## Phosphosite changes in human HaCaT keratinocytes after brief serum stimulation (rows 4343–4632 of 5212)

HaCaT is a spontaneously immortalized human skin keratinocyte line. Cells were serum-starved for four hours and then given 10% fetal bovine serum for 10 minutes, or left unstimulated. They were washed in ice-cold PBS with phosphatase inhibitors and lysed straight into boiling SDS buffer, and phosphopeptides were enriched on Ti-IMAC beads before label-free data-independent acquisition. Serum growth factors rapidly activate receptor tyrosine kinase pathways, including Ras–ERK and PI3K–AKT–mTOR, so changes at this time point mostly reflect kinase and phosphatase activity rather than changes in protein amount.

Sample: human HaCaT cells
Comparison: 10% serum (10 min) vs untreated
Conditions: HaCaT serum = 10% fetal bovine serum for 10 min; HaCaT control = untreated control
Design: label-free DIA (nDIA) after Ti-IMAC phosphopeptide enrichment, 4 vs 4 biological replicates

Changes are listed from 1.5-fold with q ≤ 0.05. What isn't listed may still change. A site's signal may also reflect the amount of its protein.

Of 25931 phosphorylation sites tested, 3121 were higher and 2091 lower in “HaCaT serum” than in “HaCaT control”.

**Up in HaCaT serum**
TPD52 S144 Tumor protein D52 [P55327] [2.6-fold, 4/4 agree]
BICDL2 S277 BICD family-like cargo adapter 2 [A1A5D9] [2.6-fold, 4/4 agree]
SAMD9 S156 Sterile alpha motif domain-containing protein 9 [Q5K651] [2.6-fold, 4/4 agree]
TJP2 S150 Tight junction protein 2 [Q9UDY2] [2.5-fold, 4/4 agree]
PPP3CB S478 Serine/threonine-protein phosphatase 2B catalytic subunit beta isoform [P16298] [2.5-fold, 4/4 agree]
LPCAT4 S504 Lysophospholipid acyltransferase LPCAT4 [Q643R3] [2.5-fold, 4/4 agree]
C2orf49 S193 Ashwin [Q9BVC5] [2.5-fold, 4/4 agree]
ADAR T601 Double-stranded RNA-specific adenosine deaminase [P55265] [2.5-fold, 4/4 agree]
C6orf132 T297 Uncharacterized protein C6orf132 [Q5T0Z8] [2.5-fold, 4/4 agree]
AHNAK S332 Neuroblast differentiation-associated protein AHNAK [Q09666] [2.5-fold, 4/4 agree]
TBC1D5 S522 TBC1 domain family member 5 [Q92609] [2.5-fold, 4/4 agree]
NUP35 T48 Nucleoporin NUP35 [Q8NFH5] [2.5-fold, 4/4 agree]
EXPH5 S1821 Exophilin-5 [Q8NEV8] [2.5-fold, 4/4 agree]
TBC1D5 S43 TBC1 domain family member 5 [Q92609] [2.5-fold, 4/4 agree]
PHF20L1 S433 PHD finger protein 20-like protein 1 [A8MW92] [2.5-fold, 4/4 agree]
JPH2 S185 Junctophilin-2 [Q9BR39] [2.5-fold, 4/4 agree]
HMGB2 S35 High mobility group protein B2 [P26583] [2.5-fold, 4/4 agree]
TNRC6A S1869 Trinucleotide repeat-containing gene 6A protein [Q8NDV7] [2.5-fold, 4/4 agree]
EPS8 S685 Epidermal growth factor receptor kinase substrate 8 [Q12929] [2.5-fold, 4/4 agree]
PARD3 Y451 Partitioning defective 3 homolog [Q8TEW0] [2.5-fold, 4/4 agree]
NDRG3 T329 Protein NDRG3 [Q9UGV2] [2.5-fold, 4/4 agree]
PRAG1 S745 Inactive tyrosine-protein kinase PRAG1 [Q86YV5] [2.5-fold, 4/4 agree]
RASA4B S760 Ras GTPase-activating protein 4B [C9J798] [2.5-fold, 4/4 agree]
TANC1 S465 Protein TANC1 [Q9C0D5] [2.5-fold, 4/4 agree]
MAST4 S266 Microtubule-associated serine/threonine-protein kinase 4 [O15021] [2.5-fold, 4/4 agree]
TNKS1BP1 S1029 182 kDa tankyrase-1-binding protein [Q9C0C2] [2.5-fold, 4/4 agree]
USP8 S452 Ubiquitin carboxyl-terminal hydrolase 8 [P40818] [2.5-fold, 4/4 agree]
PHACTR2 S522 Phosphatase and actin regulator 2 [O75167] [2.5-fold, 4/4 agree]
AHNAK S412 Neuroblast differentiation-associated protein AHNAK [Q09666] [2.5-fold, 4/4 agree]
RAI1 S571 Retinoic acid-induced protein 1 [Q7Z5J4] [2.5-fold, 4/4 agree]
WIZ S1127 Protein Wiz [O95785] [2.5-fold, 4/4 agree]
PLEKHG3 S1037 Pleckstrin homology domain-containing family G member 3 [A1L390] [2.5-fold, 4/4 agree]
PTPRF S1305 Receptor-type tyrosine-protein phosphatase F [P10586] [2.5-fold, 4/4 agree]
KMT2D S2274 Histone-lysine N-methyltransferase 2D [O14686] [2.5-fold, 4/4 agree]
PLEKHG3 S962 Pleckstrin homology domain-containing family G member 3 [A1L390] [2.5-fold, 4/4 agree]
EPPK1 S3249 Epiplakin [P58107] [2.5-fold, 4/4 agree]
SLC43A2 S274 Large neutral amino acids transporter small subunit 4 [Q8N370] [2.5-fold, 4/4 agree]
RAF1 S301 RAF proto-oncogene serine/threonine-protein kinase [P04049] [2.5-fold, 4/4 agree]
BAIAP2 T253 BAR/IMD domain-containing adapter protein 2 [Q9UQB8] [2.5-fold, 4/4 agree]
ALKBH5 S361 RNA demethylase ALKBH5 [Q6P6C2] [2.5-fold, 4/4 agree]
CLASP1 S588 CLIP-associating protein 1 [Q7Z460] [2.5-fold, 4/4 agree]
PDZD2 S2224 PDZ domain-containing protein 2 [O15018] [2.5-fold, 4/4 agree]
EVPL T36 Envoplakin [Q92817] [2.5-fold, 4/4 agree]
RNF8 S157 E3 ubiquitin-protein ligase RNF8 [O76064] [2.5-fold, 4/4 agree]
POLR2M S72 DNA-directed RNA polymerase II subunit GRINL1A [P0CAP2] [2.5-fold, 4/4 agree]
EDC3 S161 Enhancer of mRNA-decapping protein 3 [Q96F86] [2.5-fold, 4/4 agree]
DHCR7 S14 7-dehydrocholesterol reductase [Q9UBM7] [2.5-fold, 4/4 agree]
ECT2 S391 Protein ECT2 [Q9H8V3] [2.5-fold, 4/4 agree]
ZNF503 S102 Zinc finger protein 503 [Q96F45] [2.5-fold, 4/4 agree]
NUP214 S462 Nuclear pore complex protein Nup214 [P35658] [2.5-fold, 4/4 agree]
ARFGEF2 S277 Brefeldin A-inhibited guanine nucleotide-exchange protein 2 [Q9Y6D5] [2.5-fold, 4/4 agree]
INO80C S55 INO80 complex subunit C [Q6PI98] [2.5-fold, 4/4 agree]
SET S7 Protein SET [Q01105] [2.5-fold, 4/4 agree]
ACD S316 Adrenocortical dysplasia protein homolog [Q96AP0] [2.5-fold, 4/4 agree]
ZNRF2 S82 E3 ubiquitin-protein ligase ZNRF2 [Q8NHG8] [2.5-fold, 4/4 agree]
EPPK1 S3783 Epiplakin [P58107] [2.5-fold, 4/4 agree]
EPPK1 S4317 Epiplakin [P58107] [2.5-fold, 4/4 agree]
EPPK1 S4850 Epiplakin [P58107] [2.5-fold, 4/4 agree]
EPPK1 S2718 Epiplakin [P58107] [2.5-fold, 4/4 agree]
DSN1 S109 Kinetochore-associated protein DSN1 homolog [Q9H410] [2.5-fold, 4/4 agree]
SRF Y124 Serum response factor [P11831] [2.5-fold, 4/4 agree]
PRRC2C S924 Protein PRRC2C [Q9Y520] [2.5-fold, 4/4 agree]
PRR5 S11 Proline-rich protein 5 [P85299] [2.5-fold, 4/4 agree]
IRF2BP2 S240 Interferon regulatory factor 2-binding protein 2 [Q7Z5L9] [2.5-fold, 4/4 agree]
DNM1L S529 Dynamin-1-like protein [O00429] [2.5-fold, 4/4 agree]
ARVCF S864 Splicing regulator ARVCF [O00192] [2.5-fold, 4/4 agree]
EI24 S320 Etoposide-induced protein 2.4 homolog [O14681] [2.5-fold, 4/4 agree]
MIDEAS S461 Mitotic deacetylase-associated SANT domain protein [Q6PJG2] [2.4-fold, 4/4 agree]
MAST2 S209 Microtubule-associated serine/threonine-protein kinase 2 [Q6P0Q8] [2.4-fold, 4/4 agree]
FUBP1 S99 Far upstream element-binding protein 1 [Q96AE4] [2.4-fold, 4/4 agree]
RPS6KA4 S347 Ribosomal protein S6 kinase alpha-4 [O75676] [2.4-fold, 4/4 agree]
ITPRID2 S352 Protein ITPRID2 [P28290] [2.4-fold, 4/4 agree]
RANBP2 S1869 E3 SUMO-protein ligase RanBP2 [P49792] [2.4-fold, 4/4 agree]
HMGB1 S35 High mobility group protein B1 [P09429] [2.4-fold, 4/4 agree]
PKP3 S314 Plakophilin-3 [Q9Y446] [2.4-fold, 4/4 agree]
TNRC18 T1042 Trinucleotide repeat-containing gene 18 protein [O15417] [2.4-fold, 4/4 agree]
EHBP1 S408 EH domain-binding protein 1 [Q8NDI1] [2.4-fold, 4/4 agree]
ARHGAP27 T680 Rho GTPase-activating protein 27 [Q6ZUM4] [2.4-fold, 4/4 agree]
OSBPL11 S174 Oxysterol-binding protein-related protein 11 [Q9BXB4] [2.4-fold, 4/4 agree]
EHBP1L1 S1257 EH domain-binding protein 1-like protein 1 [Q8N3D4] [2.4-fold, 4/4 agree]
R3HDM1 S973 R3H domain-containing protein 1 [Q15032] [2.4-fold, 4/4 agree]
NAB1 S403 NGFI-A-binding protein 1 [Q13506] [2.4-fold, 4/4 agree]
ARHGAP19 S422 Rho GTPase-activating protein 19 [Q14CB8] [2.4-fold, 4/4 agree]
AHNAK T4100 Neuroblast differentiation-associated protein AHNAK [Q09666] [2.4-fold, 4/4 agree]
CYLD S418 Ubiquitin carboxyl-terminal hydrolase CYLD [Q9NQC7] [2.4-fold, 4/4 agree]
AHNAK S1123 Neuroblast differentiation-associated protein AHNAK [Q09666] [2.4-fold, 4/4 agree]
NOLC1 S686 Nucleolar and coiled-body phosphoprotein 1 [Q14978] [2.4-fold, 4/4 agree]
PHETA1 S213 Sesquipedalian-1 [Q8N4B1] [2.4-fold, 4/4 agree]
NUMB S438 Protein numb homolog [P49757] [2.4-fold, 4/4 agree]
EPB41L1 S441 Band 4.1-like protein 1 [Q9H4G0] [2.4-fold, 4/4 agree]
CTNNB1 S552 Catenin beta-1 [P35222] [2.4-fold, 4/4 agree]
WNK1 S2286 Serine/threonine-protein kinase WNK1 [Q9H4A3] [2.4-fold, 4/4 agree]
WDR62 S1348 WD repeat-containing protein 62 [O43379] [2.4-fold, 4/4 agree]
EIF4G2 T385 Eukaryotic translation initiation factor 4 gamma 2 [P78344] [2.4-fold, 4/4 agree]
MYCBP2 S3478 E3 ubiquitin-protein ligase MYCBP2 [O75592] [2.4-fold, 4/4 agree]
RASA1 T462 Ras GTPase-activating protein 1 [P20936] [2.4-fold, 4/4 agree]
DAB2IP S995 Disabled homolog 2-interacting protein [Q5VWQ8] [2.4-fold, 4/4 agree]
DOCK6 S176 Dedicator of cytokinesis protein 6 [Q96HP0] [2.4-fold, 4/4 agree]
UTP14A S434 U3 small nucleolar RNA-associated protein 14 homolog A [Q9BVJ6] [2.4-fold, 4/4 agree]
PATL1 S120 Protein PAT1 homolog 1 [Q86TB9] [2.4-fold, 4/4 agree]
TAF3 T433 Transcription initiation factor TFIID subunit 3 [Q5VWG9] [2.4-fold, 4/4 agree]
PPP1R18 S490 Phostensin [Q6NYC8] [2.4-fold, 4/4 agree]
WDR33 S1279 pre-mRNA 3' end processing protein WDR33 [Q9C0J8] [2.4-fold, 4/4 agree]
POLDIP3 S275 Polymerase delta-interacting protein 3 [Q9BY77] [2.4-fold, 4/4 agree]
AHNAK2 S3408 Protein AHNAK2 [Q8IVF2] [2.4-fold, 4/4 agree]
RPS6KA1 S363 Ribosomal protein S6 kinase alpha-1 [Q15418] [2.4-fold, 4/4 agree]
KIAA1671 S465 Uncharacterized protein KIAA1671 [Q9BY89] [2.4-fold, 4/4 agree]
DENND1B S653 DENN domain-containing protein 1B [Q6P3S1] [2.4-fold, 4/4 agree]
HUWE1 S3752 E3 ubiquitin-protein ligase HUWE1 [Q7Z6Z7] [2.4-fold, 4/4 agree]
HYCC1 S433 Hyccin [Q9BYI3] [2.4-fold, 4/4 agree]
JMJD1C S317 Probable JmjC domain-containing histone demethylation protein 2C [Q15652] [2.4-fold, 4/4 agree]
PHIP S1796 PH-interacting protein [Q8WWQ0] [2.4-fold, 4/4 agree]
PARP4 S1288 Protein mono-ADP-ribosyltransferase PARP4 [Q9UKK3] [2.4-fold, 4/4 agree]
BCL7C S97 B-cell CLL/lymphoma 7 protein family member C [Q8WUZ0] [2.4-fold, 4/4 agree]
SBF1 S1078 Myotubularin-related protein 5 [O95248] [2.4-fold, 4/4 agree]
KIAA1671 T564 Uncharacterized protein KIAA1671 [Q9BY89] [2.4-fold, 4/4 agree]
ABCC4 S655 ATP-binding cassette sub-family C member 4 [O15439] [2.4-fold, 4/4 agree]
CEP170B S421 Centrosomal protein of 170 kDa protein B [Q9Y4F5] [2.4-fold, 4/4 agree]
NFRKB S298 Nuclear factor related to kappa-B-binding protein [Q6P4R8] [2.4-fold, 4/4 agree]
TNPO1 T36 Transportin-1 [Q92973] [2.4-fold, 4/4 agree]
WIZ S1480 Protein Wiz [O95785] [2.4-fold, 4/4 agree]
PKP3 S285 Plakophilin-3 [Q9Y446] [2.4-fold, 4/4 agree]
PI4K2A S9 Phosphatidylinositol 4-kinase type 2-alpha [Q9BTU6] [2.4-fold, 4/4 agree]
MYL9 T19 Myosin regulatory light polypeptide 9 [P24844] [2.4-fold, 4/4 agree]
PTPN11 Y580 Tyrosine-protein phosphatase non-receptor type 11 [Q06124] [2.4-fold, 4/4 agree]
FGD6 S410 FYVE, RhoGEF and PH domain-containing protein 6 [Q6ZV73] [2.4-fold, 4/4 agree]
KIF2C S115 Kinesin-like protein KIF2C [Q99661] [2.4-fold, 4/4 agree]
SETBP1 T365 SET-binding protein [Q9Y6X0] [2.3-fold, 4/4 agree]
MRTFA S511 Myocardin-related transcription factor A [Q969V6] [2.3-fold, 4/4 agree]
EIF4B S445 Eukaryotic translation initiation factor 4B [P23588] [2.3-fold, 4/4 agree]
CAMKK2 S511 Calcium/calmodulin-dependent protein kinase kinase 2 [Q96RR4] [2.3-fold, 4/4 agree]
MISP S284 Mitotic interactor and substrate of PLK1 [Q8IVT2] [2.3-fold, 4/4 agree]
PARD3 S962 Partitioning defective 3 homolog [Q8TEW0] [2.3-fold, 4/4 agree]
AHNAK S5261 Neuroblast differentiation-associated protein AHNAK [Q09666] [2.3-fold, 4/4 agree]
KRT5 S75 Keratin, type II cytoskeletal 5 [P13647] [2.3-fold, 4/4 agree]
CTTN S426 Src substrate cortactin [Q14247] [2.3-fold, 4/4 agree]
EHBP1L1 S1273 EH domain-binding protein 1-like protein 1 [Q8N3D4] [2.3-fold, 4/4 agree]
SCAMP2 S319 Secretory carrier-associated membrane protein 2 [O15127] [2.3-fold, 4/4 agree]
CTAGE1 S491 cTAGE family member 2 [Q96RT6] [2.3-fold, 4/4 agree]
NUP153 S518 Nuclear pore complex protein Nup153 [P49790] [2.3-fold, 4/4 agree]
CCDC85C S179 Coiled-coil domain-containing protein 85C [A6NKD9] [2.3-fold, 4/4 agree]
SLC12A4 T983 Solute carrier family 12 member 4 [Q9UP95] [2.3-fold, 4/4 agree]
NELFE S131 Negative elongation factor E [P18615] [2.3-fold, 4/4 agree]
DENND4A S1015 C-myc promoter-binding protein [Q7Z401] [2.3-fold, 4/4 agree]
TSC22D4 S279 TSC22 domain family protein 4 [Q9Y3Q8] [2.3-fold, 4/4 agree]
KLC2 S428 Kinesin light chain 2 [Q9H0B6] [2.3-fold, 4/4 agree]
NHSL3 S145 NHS-like protein 3 [Q9P206] [2.3-fold, 4/4 agree]
S100A13 S32 Protein S100-A13 [Q99584] [2.3-fold, 4/4 agree]
ECT2 S406 Protein ECT2 [Q9H8V3] [2.3-fold, 4/4 agree]
STK39 S370 and/or S371 STE20/SPS1-related proline-alanine-rich protein kinase [Q9UEW8] [2.3-fold, 4/4 agree]
ZBTB21 S411 Zinc finger and BTB domain-containing protein 21 [Q9ULJ3] [2.3-fold, 4/4 agree]
TP53BP1 T1056 TP53-binding protein 1 [Q12888] [2.3-fold, 4/4 agree]
MIB2 S251 E3 ubiquitin-protein ligase MIB2 [Q96AX9] [2.3-fold, 4/4 agree]
SETX S1663 Probable helicase senataxin [Q7Z333] [2.3-fold, 4/4 agree]
PLEKHG3 S1011 Pleckstrin homology domain-containing family G member 3 [A1L390] [2.3-fold, 4/4 agree]
MYO9B S1331 Unconventional myosin-IXb [Q13459] [2.3-fold, 4/4 agree]
ATP11B S1154 Phospholipid-transporting ATPase IF [Q9Y2G3] [2.3-fold, 4/4 agree]
FLG S792 Filaggrin [P20930] [2.3-fold, 4/4 agree]
CDCA2 S977 Cell division cycle-associated protein 2 [Q69YH5] [2.3-fold, 4/4 agree]
EMD S110 Emerin [P50402] [2.3-fold, 4/4 agree]
BTBD1 S30 BTB/POZ domain-containing protein 1 [Q9H0C5] [2.3-fold, 4/4 agree]
FAT2 Y4174 Protocadherin Fat 2 [Q9NYQ8] [2.3-fold, 4/4 agree]
DSP S2209 Desmoplakin [P15924] [2.3-fold, 4/4 agree]
LEMD3 Y100 Inner nuclear membrane protein Man1 [Q9Y2U8] [2.3-fold, 4/4 agree]
CCAR2 S124 Cell cycle and apoptosis regulator protein 2 [Q8N163] [2.3-fold, 4/4 agree]
TP73 S412 Tumor protein p73 [O15350] [2.3-fold, 4/4 agree]
OCLN S8 Occludin [Q16625] [2.3-fold, 4/4 agree]
NAV3 S1113 Neuron navigator 3 [Q8IVL0] [2.3-fold, 4/4 agree]
HRH1 S380 Histamine H1 receptor [P35367] [2.3-fold, 4/4 agree]
ARHGEF40 S1513 Rho guanine nucleotide exchange factor 40 [Q8TER5] [2.3-fold, 4/4 agree]
FAM83G S650 Protein FAM83G [A6ND36] [2.3-fold, 4/4 agree]
WASH3P S215 Putative WAS protein family homolog 3 [C4AMC7] [2.3-fold, 4/4 agree]
WDR44 S262 WD repeat-containing protein 44 [Q5JSH3] [2.3-fold, 4/4 agree]
PALS1 S84 Protein PALS1 [Q8N3R9] [2.3-fold, 4/4 agree]
CGN S338 Cingulin [Q9P2M7] [2.3-fold, 4/4 agree]
ARHGEF7 T603 Rho guanine nucleotide exchange factor 7 [Q14155] [2.3-fold, 4/4 agree]
DPF2 S142 Zinc finger protein ubi-d4 [Q92785] [2.3-fold, 4/4 agree]
TJP1 T1167 Tight junction protein 1 [Q07157] [2.3-fold, 4/4 agree]
AHNAK S1042 Neuroblast differentiation-associated protein AHNAK [Q09666] [2.3-fold, 4/4 agree]
FILIP1L S791 Filamin A-interacting protein 1-like [Q4L180] [2.3-fold, 4/4 agree]
RTN4 S107 Reticulon-4 [Q9NQC3] [2.3-fold, 4/4 agree]
UBR5 S1549 E3 ubiquitin-protein ligase UBR5 [O95071] [2.3-fold, 4/4 agree]
SPEN S1268 Msx2-interacting protein [Q96T58] [2.3-fold, 4/4 agree]
CDC42EP1 T34 Cdc42 effector protein 1 [Q00587] [2.3-fold, 4/4 agree]
PTPN3 S357 Tyrosine-protein phosphatase non-receptor type 3 [P26045] [2.3-fold, 4/4 agree]
PABIR1 S62 PPP2R1A-PPP2R2A-interacting phosphatase regulator 1 [Q96E09] [2.3-fold, 4/4 agree]
CCS S267 Copper chaperone for superoxide dismutase [O14618] [2.3-fold, 4/4 agree]
MVP S445 Major vault protein [Q14764] [2.3-fold, 4/4 agree]
KIF3A S687 Kinesin-like protein KIF3A [Q9Y496] [2.3-fold, 4/4 agree]
SRCIN1 S987 SRC kinase signaling inhibitor 1 [Q9C0H9] [2.3-fold, 4/4 agree]
KANK1 S325 KN motif and ankyrin repeat domain-containing protein 1 [Q14678] [2.3-fold, 4/4 agree]
ARMC10 S45 Armadillo repeat-containing protein 10 [Q8N2F6] [2.3-fold, 4/4 agree]
CAMKK1 T93 Calcium/calmodulin-dependent protein kinase kinase 1 [Q8N5S9] [2.3-fold, 4/4 agree]
CARMIL1 S1254 F-actin-uncapping protein LRRC16A [Q5VZK9] [2.3-fold, 4/4 agree]
IVNS1ABP S352 Influenza virus NS1A-binding protein [Q9Y6Y0] [2.2-fold, 4/4 agree]
SCRIB S1448 Protein scribble homolog [Q14160] [2.2-fold, 4/4 agree]
USP54 S1420 Ubiquitin carboxyl-terminal hydrolase 54 [Q70EL1] [2.2-fold, 4/4 agree]
ROCK1 S1336 Rho-associated protein kinase 1 [Q13464] [2.2-fold, 4/4 agree]
MKI67 S1693 Proliferation marker protein Ki-67 [P46013] [2.2-fold, 4/4 agree]
PITPNM3 S907 Membrane-associated phosphatidylinositol transfer protein 3 [Q9BZ71] [2.2-fold, 4/4 agree]
RIN2 S486 Ras and Rab interactor 2 [Q8WYP3] [2.2-fold, 4/4 agree]
AHNAK S5110 Neuroblast differentiation-associated protein AHNAK [Q09666] [2.2-fold, 4/4 agree]
HOMER3 S159 Homer protein homolog 3 [Q9NSC5] [2.2-fold, 4/4 agree]
BCAS3 S850 BCAS3 microtubule associated cell migration factor [Q9H6U6] [2.2-fold, 4/4 agree]
CENPU S194 Centromere protein U [Q71F23] [2.2-fold, 4/4 agree]
KIFAP3 S60 Kinesin-associated protein 3 [Q92845] [2.2-fold, 4/4 agree]
R3HDM1 S262 R3H domain-containing protein 1 [Q15032] [2.2-fold, 4/4 agree]
PPP1R13L T173 RelA-associated inhibitor [Q8WUF5] [2.2-fold, 4/4 agree]
SENP5 S465 Sentrin-specific protease 5 [Q96HI0] [2.2-fold, 4/4 agree]
DLX3 S21 Homeobox protein DLX-3 [O60479] [2.2-fold, 4/4 agree]
DLG5 S1666 Disks large homolog 5 [Q8TDM6] [2.2-fold, 4/4 agree]
OFD1 S774 Centriole and centriolar satellite protein OFD1 [O75665] [2.2-fold, 4/4 agree]
ITGB4 S809 Integrin beta-4 [P16144] [2.2-fold, 4/4 agree]
EFNB1 Y329 Ephrin-B1 [P98172] [2.2-fold, 4/4 agree]
TLK2 S73 Serine/threonine-protein kinase tousled-like 2 [Q86UE8] [2.2-fold, 4/4 agree]
PPFIBP1 S37 Liprin-beta-1 [Q86W92] [2.2-fold, 4/4 agree]
AHNAK S2287 Neuroblast differentiation-associated protein AHNAK [Q09666] [2.2-fold, 4/4 agree]
AHNAK S2092 Neuroblast differentiation-associated protein AHNAK [Q09666] [2.2-fold, 4/4 agree]
AHNAK S1298 Neuroblast differentiation-associated protein AHNAK [Q09666] [2.2-fold, 4/4 agree]
CDC27 S435 Cell division cycle protein 27 homolog [P30260] [2.2-fold, 4/4 agree]
ARHGEF28 S1538 Rho guanine nucleotide exchange factor 28 [Q8N1W1] [2.2-fold, 4/4 agree]
AHNAK S5318 Neuroblast differentiation-associated protein AHNAK [Q09666] [2.2-fold, 4/4 agree]
EZR S535 Ezrin [P15311] [2.2-fold, 4/4 agree]
MIDEAS S148 Mitotic deacetylase-associated SANT domain protein [Q6PJG2] [2.2-fold, 4/4 agree]
STAG2 T1112 Cohesin subunit SA-2 [Q8N3U4] [2.2-fold, 4/4 agree]
ZC3H12C S612 Probable ribonuclease ZC3H12C [Q9C0D7] [2.2-fold, 4/4 agree]
DMXL1 S924 DmX-like protein 1 [Q9Y485] [2.2-fold, 4/4 agree]
AHNAK S5752 Neuroblast differentiation-associated protein AHNAK [Q09666] [2.2-fold, 4/4 agree]
MORC4 Y527 MORC family CW-type zinc finger protein 4 [Q8TE76] [2.2-fold, 4/4 agree]
STAU2 S440 Double-stranded RNA-binding protein Staufen homolog 2 [Q9NUL3] [2.2-fold, 4/4 agree]
SUFU S346 Suppressor of fused homolog [Q9UMX1] [2.2-fold, 4/4 agree]
LAD1 S39 Ladinin-1 [O00515] [2.2-fold, 4/4 agree]
RAPH1 S571 Ras-associated and pleckstrin homology domains-containing protein 1 [Q70E73] [2.2-fold, 4/4 agree]
PALM2AKAP2 S979 PALM2-AKAP2 fusion protein [Q9Y2D5] [2.2-fold, 4/4 agree]
HGS S240 Hepatocyte growth factor-regulated tyrosine kinase substrate [O14964] [2.2-fold, 4/4 agree]
ERBIN S620 Erbin [Q96RT1] [2.2-fold, 4/4 agree]
MYCBP2 S3090 E3 ubiquitin-protein ligase MYCBP2 [O75592] [2.2-fold, 4/4 agree]
BORCS6 S168 BLOC-1-related complex subunit 6 [Q96GS4] [2.2-fold, 4/4 agree]
OSBPL3 S34 Oxysterol-binding protein-related protein 3 [Q9H4L5] [2.2-fold, 4/4 agree]
SPECC1L S832 Cytospin-A [Q69YQ0] [2.2-fold, 4/4 agree]
PITPNM1 S664 Membrane-associated phosphatidylinositol transfer protein 1 [O00562] [2.2-fold, 4/4 agree]
EPB41L1 S759 Band 4.1-like protein 1 [Q9H4G0] [2.2-fold, 4/4 agree]
DOCK1 T1637 Dedicator of cytokinesis protein 1 [Q14185] [2.2-fold, 4/4 agree]
FSAF1 S73 40S small subunit processome assembly factor 1 [Q8NDD1] [2.2-fold, 4/4 agree]
SUFU S342 Suppressor of fused homolog [Q9UMX1] [2.2-fold, 4/4 agree]
SARG S429 Specifically androgen-regulated gene protein [Q9BW04] [2.2-fold, 4/4 agree]
NECTIN4 T447 Nectin-4 [Q96NY8] [2.2-fold, 4/4 agree]
PLEKHA1 S332 Pleckstrin homology domain-containing family A member 1 [Q9HB21] [2.2-fold, 4/4 agree]
CEP41 S363 Centrosomal protein of 41 kDa [Q9BYV8] [2.2-fold, 4/4 agree]
TGIF2 S153 Homeobox protein TGIF2 [Q9GZN2] [2.2-fold, 4/4 agree]
RMI1 S284 RecQ-mediated genome instability protein 1 [Q9H9A7] [2.2-fold, 4/4 agree]
NPM1 S137 Nucleophosmin [P06748] [2.2-fold, 4/4 agree]
RMI2 S7 RecQ-mediated genome instability protein 2 [Q96E14] [2.2-fold, 4/4 agree]
EGFR S1190 Epidermal growth factor receptor [P00533] [2.2-fold, 4/4 agree]
DOCK7 S452 Dedicator of cytokinesis protein 7 [Q96N67] [2.2-fold, 4/4 agree]
EPS8L2 T465 Epidermal growth factor receptor kinase substrate 8-like protein 2 [Q9H6S3] [2.2-fold, 4/4 agree]
EPS8L2 S466 Epidermal growth factor receptor kinase substrate 8-like protein 2 [Q9H6S3] [2.2-fold, 4/4 agree]
GPRC5C T326 G-protein coupled receptor family C group 5 member C [Q9NQ84] [2.2-fold, 4/4 agree]
SETX S956 Probable helicase senataxin [Q7Z333] [2.2-fold, 4/4 agree]
PTPN3 S367 Tyrosine-protein phosphatase non-receptor type 3 [P26045] [2.2-fold, 4/4 agree]
ARHGAP35 S1150 Rho GTPase-activating protein 35 [Q9NRY4] [2.1-fold, 4/4 agree]
FDXR S317 NADPH:adrenodoxin oxidoreductase, mitochondrial [P22570] [2.1-fold, 4/4 agree]
NAV1 S648 Neuron navigator 1 [Q8NEY1] [2.1-fold, 4/4 agree]
SEC61B S49 Protein transport protein Sec61 subunit beta [P60468] [2.1-fold, 4/4 agree]
BRD2 S543 Bromodomain-containing protein 2 [P25440] [2.1-fold, 4/4 agree]
DMXL2 S2399 DmX-like protein 2 [Q8TDJ6] [2.1-fold, 4/4 agree]
AHNAK S210 Neuroblast differentiation-associated protein AHNAK [Q09666] [2.1-fold, 4/4 agree]
TBC1D22A S167 TBC1 domain family member 22A [Q8WUA7] [2.1-fold, 4/4 agree]
TRIM28 S489 Transcription intermediary factor 1-beta [Q13263] [2.1-fold, 4/4 agree]
MARK2 S409 Serine/threonine-protein kinase MARK2 [Q7KZI7] [2.1-fold, 4/4 agree]
GOLGA5 S116 Golgin subfamily A member 5 [Q8TBA6] [2.1-fold, 4/4 agree]
IRAK1 S131 Interleukin-1 receptor-associated kinase 1 [P51617] [2.1-fold, 4/4 agree]
ZNF185 S465 Zinc finger protein 185 [O15231] [2.1-fold, 4/4 agree]
TRIM47 S588 E3 ubiquitin-protein ligase TRIM47 [Q96LD4] [2.1-fold, 4/4 agree]
SHROOM3 S242 Protein Shroom3 [Q8TF72] [2.1-fold, 4/4 agree]
EPS8L2 S17 Epidermal growth factor receptor kinase substrate 8-like protein 2 [Q9H6S3] [2.1-fold, 4/4 agree]
ABI1 T200 Abl interactor 1 [Q8IZP0] [2.1-fold, 4/4 agree]
SLC12A2 T212 Solute carrier family 12 member 2 [P55011] [2.1-fold, 4/4 agree]
TSG101 T220 Tumor susceptibility gene 101 protein [Q99816] [2.1-fold, 4/4 agree]
UGP2 S13 UTP--glucose-1-phosphate uridylyltransferase [Q16851] [2.1-fold, 4/4 agree]
MARK3 S419 MAP/microtubule affinity-regulating kinase 3 [P27448] [2.1-fold, 4/4 agree]
DAB2IP S1108 Disabled homolog 2-interacting protein [Q5VWQ8] [2.1-fold, 4/4 agree]
REPS1 S709 RalBP1-associated Eps domain-containing protein 1 [Q96D71] [2.1-fold, 4/4 agree]
ITGB4 S1483 Integrin beta-4 [P16144] [2.1-fold, 4/4 agree]
PPFIBP2 S329 Liprin-beta-2 [Q8ND30] [2.1-fold, 4/4 agree]
CTNNA1 S655 Catenin alpha-1 [P35221] [2.1-fold, 4/4 agree]
SSBP4 T355 Single-stranded DNA-binding protein 4 [Q9BWG4] [2.1-fold, 4/4 agree]
DLGAP5 T329 Disks large-associated protein 5 [Q15398] [2.1-fold, 4/4 agree]
PCIF1 S116 mRNA (2'-O-methyladenosine-N(6)-)-methyltransferase [Q9H4Z3] [2.1-fold, 4/4 agree]
PANK2 S189 Pantothenate kinase 2, mitochondrial [Q9BZ23] [2.1-fold, 4/4 agree]